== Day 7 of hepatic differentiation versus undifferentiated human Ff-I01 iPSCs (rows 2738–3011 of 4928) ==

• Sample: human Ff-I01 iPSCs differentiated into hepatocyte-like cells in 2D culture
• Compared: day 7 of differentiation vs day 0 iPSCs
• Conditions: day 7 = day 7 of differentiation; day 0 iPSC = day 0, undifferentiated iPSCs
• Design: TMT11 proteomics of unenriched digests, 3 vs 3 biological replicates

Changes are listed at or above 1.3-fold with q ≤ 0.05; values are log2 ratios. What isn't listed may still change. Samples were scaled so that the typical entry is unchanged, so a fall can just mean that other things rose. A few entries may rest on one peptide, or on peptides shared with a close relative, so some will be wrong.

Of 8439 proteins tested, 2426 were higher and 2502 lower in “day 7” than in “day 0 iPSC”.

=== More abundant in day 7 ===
WDR33 (pre-mRNA 3' end processing protein WDR33): +0.9, 3/3 agree; GDE1 (Glycerophosphodiester phosphodiesterase 1): +0.9, 3/3 agree; GRAMD4 (GRAM domain-containing protein 4): +0.9, 3/3 agree; CELF1 (CUGBP Elav-like family member 1): +0.9, 3/3 agree; MPG (DNA-3-methyladenine glycosylase): +0.9, 3/3 agree; STK35 (Serine/threonine-protein kinase 35): +0.9, 3/3 agree; PHF24 (PHD finger protein 24): +0.9, 3/3 agree; MST1 (Hepatocyte growth factor-like protein): +0.9, 3/3 agree; TMEM129 (E3 ubiquitin-protein ligase TM129): +0.9, 3/3 agree; ZFTRAF1 (Zinc finger TRAF-type-containing protein 1): +0.9, 3/3 agree; CTNNB1 (Catenin beta-1): +0.9, 3/3 agree; DNAJC19 (Mitochondrial import inner membrane translocase subunit TIM14): +0.9, 3/3 agree; EOLA2 (Protein EOLA2): +0.9, 3/3 agree; TMCO3 (Transmembrane and coiled-coil domain-containing protein 3): +0.9, 3/3 agree; SLMAP (Sarcolemmal membrane-associated protein): +0.9, 3/3 agree.
TMEM131L (Transmembrane protein 131-like): +0.9, 3/3 agree; EEA1 (Early endosome antigen 1): +0.9, 3/3 agree; ADD3 (Gamma-adducin): +0.9, 3/3 agree; E7ETU3: +0.9, 3/3 agree; ZNF219 (Zinc finger protein 219): +0.9, 3/3 agree; SLC39A11 (Zinc transporter ZIP11): +0.9, 3/3 agree; SAFB (Scaffold attachment factor B1): +0.9, 3/3 agree; UBE2J1 (Ubiquitin-conjugating enzyme E2 J1): +0.9, 3/3 agree; ADAM17 (Disintegrin and metalloproteinase domain-containing protein 17): +0.9, 3/3 agree; ADGRL3 (Latrophilin-3): +0.9, 2/2 agree; TMPO (Lamina-associated polypeptide 2, isoform alpha): +0.9, 3/3 agree; ATP13A2 (Polyamine-transporting ATPase 13A2): +0.9, 3/3 agree; RBMX2 (RNA-binding motif protein, X-linked 2): +0.9, 3/3 agree; ACSL3 (Fatty acid CoA ligase Acsl3): +0.9, 3/3 agree; PXDN (Peroxidasin homolog): +0.9, 3/3 agree.
AATF (Protein AATF): +0.9, 3/3 agree; A1CF (APOBEC1 complementation factor): +0.9, 3/3 agree; USE1 (Vesicle transport protein USE1): +0.9, 3/3 agree; CNTNAP1 (Contactin-associated protein 1): +0.9, 3/3 agree; ITPR3 (Inositol 1,4,5-trisphosphate-gated calcium channel ITPR3): +0.9, 3/3 agree; ACSS3 (Acyl-CoA synthetase short-chain family member 3, mitochondrial): +0.9, 3/3 agree; YRDC (Threonylcarbamoyl-AMP synthase): +0.9, 3/3 agree; G6PC3 (Glucose-6-phosphatase 3): +0.9, 3/3 agree; SRSF4 (Serine/arginine-rich splicing factor 4): +0.9, 3/3 agree; FAM76B (Protein FAM76B): +0.9, 3/3 agree; ZNF444 (Zinc finger protein 444): +0.9, 3/3 agree; LENG1 (Leukocyte receptor cluster member 1): +0.9, 3/3 agree; CYB5R3 (NADH-cytochrome b5 reductase 3): +0.9, 3/3 agree; MUL1 (Mitochondrial ubiquitin ligase activator of NFKB 1): +0.9, 3/3 agree; PLPPR3 (Phospholipid phosphatase-related protein type 3): +0.9, 3/3 agree.
SMOX (Spermine oxidase): +0.9, 3/3 agree; BAZ1A (Bromodomain adjacent to zinc finger domain protein 1A): +0.9, 3/3 agree; CLPTM1L (Lipid scramblase CLPTM1L): +0.9, 3/3 agree; COLGALT1 (Procollagen galactosyltransferase 1): +0.9, 3/3 agree; ZC3H11A (Zinc finger CCCH domain-containing protein 11A): +0.9, 3/3 agree; ZNF708 (Zinc finger protein 708): +0.9, 3/3 agree; PLXNA3 (Plexin-A3): +0.9, 3/3 agree; TRIP10 (Cdc42-interacting protein 4): +0.9, 3/3 agree; H3C1 (Histone H3.1): +0.9, 3/3 agree; NOL10 (Nucleolar protein 10): +0.9, 3/3 agree; FAM171A2 (Protein FAM171A2): +0.9, 3/3 agree; FADS2 (Acyl-CoA 6-desaturase): +0.9, 3/3 agree; TRIM41 (E3 ubiquitin-protein ligase TRIM41): +0.9, 3/3 agree; ENDOD1 (Endonuclease domain-containing 1 protein): +0.9, 3/3 agree; TRA2A (Transformer-2 protein homolog alpha): +0.9, 3/3 agree.
LRPAP1 (Alpha-2-macroglobulin receptor-associated protein): +0.9, 3/3 agree; GNB1 (Guanine nucleotide-binding protein G(I)/G(S)/G(T) subunit beta-1): +0.9, 3/3 agree; MRGBP (MRG/MORF4L-binding protein): +0.9, 3/3 agree; TRMT10C (tRNA methyltransferase 10 homolog C): +0.9, 3/3 agree; TOMM7 (Mitochondrial import receptor subunit TOM7 homolog): +0.9, 3/3 agree; PRPF3 (U4/U6 small nuclear ribonucleoprotein Prp3): +0.9, 3/3 agree; ZFR (Zinc finger RNA-binding protein): +0.9, 3/3 agree; IK (Protein Red): +0.9, 3/3 agree; NFAT5 (Nuclear factor of activated T-cells 5): +0.9, 3/3 agree; MGAT1 (Alpha-1,3-mannosyl-glycoprotein 2-beta-N-acetylglucosaminyltransferase): +0.9, 3/3 agree; BAZ2A (Bromodomain adjacent to zinc finger domain protein 2A): +0.9, 3/3 agree; APEX2 (DNA-(apurinic or apyrimidinic site) endonuclease 2): +0.9, 3/3 agree; RING1 (E3 ubiquitin-protein ligase RING1): +0.9, 3/3 agree; MOGS (Mannosyl-oligosaccharide glucosidase): +0.9, 3/3 agree; MDH2 (Malate dehydrogenase, mitochondrial): +0.9, 3/3 agree.
TADA2B (Transcriptional adapter 2-beta): +0.9, 3/3 agree; KIAA1671 (Uncharacterized protein KIAA1671): +0.9, 3/3 agree; CNPY4 (Protein canopy homolog 4): +0.9, 3/3 agree; MSI1 (RNA-binding protein Musashi homolog 1): +0.9, 3/3 agree; PDLIM3 (PDZ and LIM domain protein 3): +0.9, 3/3 agree; PRKAR2A (cAMP-dependent protein kinase type II-alpha regulatory subunit): +0.9, 3/3 agree; PKN3 (Serine/threonine-protein kinase N3): +0.9, 3/3 agree; SALL1 (Sal-like protein 1): +0.9, 3/3 agree; HSPB1 (Heat shock protein beta-1): +0.9, 3/3 agree; POMGNT1 (Protein O-linked-mannose beta-1,2-N-acetylglucosaminyltransferase 1): +0.9, 3/3 agree; RBM28 (RNA-binding protein 28): +0.9, 3/3 agree; ZNF326 (DBIRD complex subunit ZNF326): +0.9, 3/3 agree; SQOR (Sulfide:quinone oxidoreductase, mitochondrial): +0.9, 3/3 agree; PET117 (Protein PET117 homolog, mitochondrial): +0.9, 2/2 agree; SYNJ2BP (Synaptojanin-2-binding protein): +0.9, 3/3 agree.
CYB5B (Cytochrome b5 type B): +0.9, 3/3 agree; YIF1A (Protein YIF1A): +0.9, 3/3 agree; ANOS1 (Anosmin-1): +0.9, 3/3 agree; GTPBP3 (5-taurinomethyluridine-[tRNA] synthase subunit GTPB3, mitochondrial): +0.9, 3/3 agree; CCNY (Cyclin-Y): +0.9, 3/3 agree; C6orf120 (UPF0669 protein C6orf120): +0.9, 3/3 agree; VASN (Vasorin): +0.9, 3/3 agree; MTX3 (Metaxin-3): +0.9, 3/3 agree; DNAJC15 (DnaJ homolog subfamily C member 15): +0.9, 3/3 agree; CTSA (Lysosomal protective protein): +0.9, 3/3 agree; STOML2 (Stomatin-like protein 2, mitochondrial): +0.9, 3/3 agree; CENPC (Centromere protein C): +0.9, 3/3 agree; MED12 (Mediator of RNA polymerase II transcription subunit 12): +0.9, 3/3 agree; ZDHHC3 (Palmitoyltransferase): +0.9, 2/2 agree; FHIP2B (FHF complex subunit HOOK-interacting protein 2B): +0.9, 3/3 agree.
SPRYD7 (SPRY domain-containing protein 7): +0.9, 3/3 agree; CLPP (ATP-dependent Clp protease proteolytic subunit, mitochondrial): +0.9, 3/3 agree; YIPF4 (Protein YIPF4): +0.9, 3/3 agree; WDFY3 (WD repeat and FYVE domain-containing protein 3): +0.9, 3/3 agree; NONO (Non-POU domain-containing octamer-binding protein): +0.9, 3/3 agree; DHRS4 (Dehydrogenase/reductase SDR family member 4): +0.9, 3/3 agree; C5orf24 (UPF0461 protein C5orf24): +0.9, 3/3 agree; MYEF2 (Myelin expression factor 2): +0.9, 3/3 agree; GBA1 (Lysosomal acid glucosylceramidase): +0.8, 3/3 agree; ZNF292 (Zinc finger protein 292): +0.8, 3/3 agree; ENPEP (Glutamyl aminopeptidase): +0.8, 3/3 agree; ALDH2 (Aldehyde dehydrogenase, mitochondrial): +0.8, 3/3 agree; RAB27A (Ras-related protein Rab-27A): +0.8, 3/3 agree; FXR2 (RNA-binding protein FXR2): +0.8, 3/3 agree; SMAP2 (Stromal membrane-associated protein 2): +0.8, 3/3 agree.
SLC1A1 (Excitatory amino acid transporter 3): +0.8, 3/3 agree; TRADD (Tumor necrosis factor receptor type 1-associated DEATH domain protein): +0.8, 3/3 agree; RETREG2 (Reticulophagy regulator 2): +0.8, 3/3 agree; PIGS (GPI-anchor transamidase component PIGS): +0.8, 3/3 agree; RBBP6 (E3 ubiquitin-protein ligase RBBP6): +0.8, 3/3 agree; TMED4 (Transmembrane emp24 domain-containing protein 4): +0.8, 3/3 agree; SLC2A6 (Solute carrier family 2, facilitated glucose transporter member 6): +0.8, 3/3 agree; SUCLA2 (Succinyl-CoA ligase): +0.8, 3/3 agree; DCXR (L-xylulose reductase): +0.8, 3/3 agree; UXS1 (UDP-glucuronic acid decarboxylase 1): +0.8, 3/3 agree; SERPINH1 (Serpin H1): +0.8, 3/3 agree; ABHD11 (sn-1-specific diacylglycerol lipase ABHD11): +0.8, 3/3 agree; DDX17 (Probable ATP-dependent RNA helicase DDX17): +0.8, 3/3 agree; ACADS (Short-chain specific acyl-CoA dehydrogenase, mitochondrial): +0.8, 3/3 agree; CASP10 (Caspase-10): +0.8, 2/2 agree.
PVR (Poliovirus receptor): +0.8, 3/3 agree.

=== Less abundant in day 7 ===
PSMA5 (Proteasome subunit alpha type-5): -0.9, 3/3 agree; IRS1 (Insulin receptor substrate 1): -0.9, 2/2 agree; PSME3 (Proteasome activator complex subunit 3): -0.9, 3/3 agree; INCENP (Inner centromere protein): -0.9, 3/3 agree; VBP1 (Prefoldin subunit 3): -0.9, 3/3 agree; CFL2 (Cofilin-2): -0.9, 3/3 agree; CDC42BPA (Serine/threonine-protein kinase MRCK alpha): -0.9, 3/3 agree; SFXN5 (Sideroflexin-5): -0.9, 3/3 agree; FIS1 (Mitochondrial fission 1 protein): -0.9, 3/3 agree; PRMT7 (Protein arginine N-methyltransferase 7): -0.9, 3/3 agree; TXLNA (Alpha-taxilin): -0.9, 3/3 agree; UXT (Protein UXT): -0.9, 3/3 agree; CHORDC1 (Cysteine and histidine-rich domain-containing protein 1): -0.9, 3/3 agree; NES (Nestin): -0.9, 3/3 agree; VRK1 (Serine/threonine-protein kinase VRK1): -0.9, 3/3 agree; GSTP1 (Glutathione S-transferase P): -0.9, 3/3 agree; MARCKS (Myristoylated alanine-rich C-kinase substrate): -0.9, 3/3 agree; AMER1 (APC membrane recruitment protein 1): -0.9, 3/3 agree; RASSF4 (Ras association domain-containing protein 4): -0.9, 3/3 agree.
CAPN7 (Calpain-7): -0.9, 3/3 agree; CCDC28B (Coiled-coil domain-containing protein 28B): -0.9, 2/2 agree; NFKBIB (NF-kappa-B inhibitor beta): -0.9, 3/3 agree; BPGM (Bisphosphoglycerate mutase): -0.9, 3/3 agree; GTF2I (General transcription factor II-I): -0.9, 3/3 agree; STAT6 (Signal transducer and activator of transcription 6): -0.9, 3/3 agree; METTL3 (N(6)-adenosine-methyltransferase catalytic subunit METTL3): -0.9, 3/3 agree; UBE2D3 (Ubiquitin-conjugating enzyme E2 D3): -0.9, 3/3 agree; UEVLD (Ubiquitin-conjugating enzyme E2 variant 3): -0.9, 3/3 agree; ANKRD28 (Serine/threonine-protein phosphatase 6 regulatory ankyrin repeat subunit A): -0.9, 3/3 agree; HSP90AA1 (Heat shock protein HSP 90-alpha): -0.9, 3/3 agree; DOCK1 (Dedicator of cytokinesis protein 1): -0.9, 3/3 agree; PCIF1 (mRNA (2'-O-methyladenosine-N(6)-)-methyltransferase): -0.9, 3/3 agree; RPL37A (60S ribosomal protein L37a): -0.9, 3/3 agree; NCK1 (SH2/SH3 adapter protein NCK1): -0.9, 3/3 agree; ASCC2 (Activating signal cointegrator 1 complex subunit 2): -0.9, 3/3 agree; CD2AP (CD2-associated protein): -0.9, 3/3 agree; ARF1 (ADP-ribosylation factor 1): -0.9, 3/3 agree; SORBS2 (Sorbin and SH3 domain-containing protein 2): -0.9, 3/3 agree.
TPGS1 (Tubulin polyglutamylase complex subunit 1): -0.9, 3/3 agree; NAP1L4 (Nucleosome assembly protein 1-like 4): -0.9, 3/3 agree; CHAF1A (Chromatin assembly factor 1 subunit A): -0.9, 3/3 agree; GAK (Cyclin-G-associated kinase): -0.9, 3/3 agree; HPF1 (Histone PARylation factor 1): -0.9, 3/3 agree; MID1 (E3 ubiquitin-protein ligase Midline-1): -0.9, 3/3 agree; MYL3 (Myosin light chain 3): -0.9, 3/3 agree; DENND10 (DENN domain-containing protein 10): -0.9, 3/3 agree; KPNB1 (Importin subunit beta-1): -0.9, 3/3 agree; LACTB2 (Endoribonuclease LACTB2): -0.9, 3/3 agree; ZNF574 (Zinc finger protein 574): -0.9, 3/3 agree; UBR2 (E3 ubiquitin-protein ligase UBR2): -0.9, 3/3 agree; ANAPC5 (Anaphase-promoting complex subunit 5): -0.9, 3/3 agree; PSMC3IP (Homologous-pairing protein 2 homolog): -0.9, 2/2 agree; TJP2 (Tight junction protein 2): -0.9, 3/3 agree; I3L097 (Uncharacterized protein FLJ45252): -0.9, 3/3 agree; ASCC3 (Activating signal cointegrator 1 complex subunit 3): -0.9, 3/3 agree; CHMP2B (Charged multivesicular body protein 2b): -0.9, 3/3 agree; NEDD1 (Protein NEDD1): -0.9, 3/3 agree.
SYNRG (Synergin gamma): -0.9, 3/3 agree; COPS2 (COP9 signalosome complex subunit 2): -0.9, 3/3 agree; TBC1D2B (TBC1 domain family member 2B): -0.9, 3/3 agree; PICK1 (PRKCA-binding protein): -0.9, 3/3 agree; PHACTR4 (Phosphatase and actin regulator 4): -0.9, 3/3 agree; CIAPIN1 (Anamorsin): -0.9, 3/3 agree; MYH9 (Myosin-9): -0.9, 3/3 agree; ELP3 (Elongator complex protein 3): -0.9, 3/3 agree; AK1 (Adenylate kinase isoenzyme 1): -0.9, 3/3 agree; AGO1 (Protein argonaute-1): -0.9, 3/3 agree; PTPN23 (Tyrosine-protein phosphatase non-receptor type 23): -0.9, 3/3 agree; NUDCD3 (NudC domain-containing protein 3): -0.9, 3/3 agree; DYNC2LI1 (Cytoplasmic dynein 2 light intermediate chain 1): -0.9, 3/3 agree; PNPO (Pyridoxine-5'-phosphate oxidase): -0.9, 3/3 agree; CD200 (OX-2 membrane glycoprotein): -0.9, 3/3 agree; SNX27 (Sorting nexin-27): -0.9, 3/3 agree; RPL3 (Large ribosomal subunit protein uL3): -0.9, 3/3 agree; GABPB1 (GA-binding protein subunit beta-1): -0.9, 3/3 agree; SEC23IP (SEC23-interacting protein): -0.9, 3/3 agree.
TAB1 (TGF-beta-activated kinase 1 and MAP3K7-binding protein 1): -0.9, 3/3 agree; EML4 (Echinoderm microtubule-associated protein-like 4): -0.9, 3/3 agree; FAAP100 (Fanconi anemia core complex-associated protein 100): -0.9, 3/3 agree; RFC5 (Replication factor C subunit 5): -0.9, 3/3 agree; CNOT10 (CCR4-NOT transcription complex subunit 10): -0.9, 3/3 agree; PTBP2 (Polypyrimidine tract-binding protein 2): -0.9, 3/3 agree; EML1 (Echinoderm microtubule-associated protein-like 1): -0.9, 3/3 agree; PRKAB1 (5'-AMP-activated protein kinase subunit beta-1): -0.9, 3/3 agree; DIAPH1 (Protein diaphanous homolog 1): -0.9, 3/3 agree; RNF181 (E3 ubiquitin-protein ligase RNF181): -0.9, 3/3 agree; CEP55 (Centrosomal protein of 55 kDa): -0.9, 3/3 agree; CENPK (Centromere protein K): -0.9, 3/3 agree; ENO1 (Alpha-enolase): -0.9, 3/3 agree; KDM8 (Bifunctional peptidase and arginyl-hydroxylase JMJD5): -0.9, 3/3 agree; COPB1 (Coatomer subunit beta): -0.9, 3/3 agree; TCEA1 (Transcription elongation factor A protein 1): -0.9, 3/3 agree; PJA1 (E3 ubiquitin-protein ligase Praja-1): -0.9, 3/3 agree; PPM1G (Protein phosphatase 1G): -0.9, 3/3 agree; GEMIN4 (Gem-associated protein 4): -0.9, 3/3 agree.
NLE1 (Notchless protein homolog 1): -0.9, 3/3 agree; MAGED2 (Melanoma-associated antigen D2): -0.9, 3/3 agree; PPM1J (Protein phosphatase 1J): -0.9, 3/3 agree; MAD2L1 (Mitotic spindle assembly checkpoint protein MAD2A): -0.9, 3/3 agree; ROCK2 (Rho-associated protein kinase 2): -0.9, 3/3 agree; DYNC2I2 (Cytoplasmic dynein 2 intermediate chain 2): -0.9, 3/3 agree; RPA2 (Replication protein A 32 kDa subunit): -0.9, 3/3 agree; RECQL4 (ATP-dependent DNA helicase Q4): -0.9, 3/3 agree; ARF4 (ADP-ribosylation factor 4): -0.9, 3/3 agree; SH3BP1 (SH3 domain-binding protein 1): -0.9, 3/3 agree; RLIG1 (RNA ligase 1): -0.9, 2/2 agree; NGLY1 (Peptide-N(4)-(N-acetyl-beta-glucosaminyl)asparagine amidase): -0.9, 3/3 agree; RBX1 (E3 ubiquitin-protein ligase RBX1): -0.9, 3/3 agree; GJB1 (Gap junction beta-1 protein): -0.9, 3/3 agree; STAT5B (Signal transducer and activator of transcription 5B): -0.9, 3/3 agree; HINT1 (Adenosine 5'-monophosphoramidase HINT1): -0.9, 3/3 agree; NAXE (NAD(P)H-hydrate epimerase): -0.9, 3/3 agree; HOMER1 (Homer protein homolog 1): -0.9, 3/3 agree; FHIP1A (FHF complex subunit HOOK-interacting protein 1A): -0.9, 3/3 agree.
GOT2 (Aspartate aminotransferase, mitochondrial): -0.9, 3/3 agree; ATG14 (Beclin 1-associated autophagy-related key regulator): -0.9, 2/2 agree; KCTD9 (BTB/POZ domain-containing protein KCTD9): -0.9, 3/3 agree; RPS3 (Small ribosomal subunit protein uS3): -0.9, 3/3 agree; TTC26 (Intraflagellar transport protein 56): -0.9, 3/3 agree; SAMD4B (Protein Smaug homolog 2): -0.9, 3/3 agree; PNP (Purine nucleoside phosphorylase): -0.9, 3/3 agree; FN3KRP (Ketosamine-3-kinase): -0.9, 3/3 agree; NACC1 (Nucleus accumbens-associated protein 1): -0.9, 3/3 agree; BPNT1 (3'(2'),5'-bisphosphate nucleotidase 1): -0.9, 3/3 agree; ENAH (Protein enabled homolog): -0.9, 3/3 agree; BTBD2 (BTB/POZ domain-containing protein 2): -0.9, 3/3 agree; RTN4IP1 (NAD(P)H oxidoreductase RTN4IP1, mitochondrial): -0.9, 3/3 agree; TGFB1I1 (Transforming growth factor beta-1-induced transcript 1 protein): -0.9, 3/3 agree; ME1 (NADP-dependent malic enzyme): -0.9, 3/3 agree; EPS15 (Epidermal growth factor receptor substrate 15): -0.9, 3/3 agree; QDPR (Dihydropteridine reductase): -0.9, 3/3 agree; TTL (Tubulin--tyrosine ligase): -0.9, 3/3 agree; DDI2 (Protein DDI1 homolog 2): -0.9, 3/3 agree.
CACUL1 (CDK2-associated and cullin domain-containing protein 1): -0.9, 3/3 agree; TTC1 (Tetratricopeptide repeat protein 1): -0.9, 3/3 agree; ASNSD1 (Asparagine synthetase domain-containing protein 1): -0.9, 3/3 agree; PEX1 (Peroxisomal ATPase PEX1): -0.9, 3/3 agree; EPG5 (Ectopic P granules protein 5 homolog): -0.9, 3/3 agree.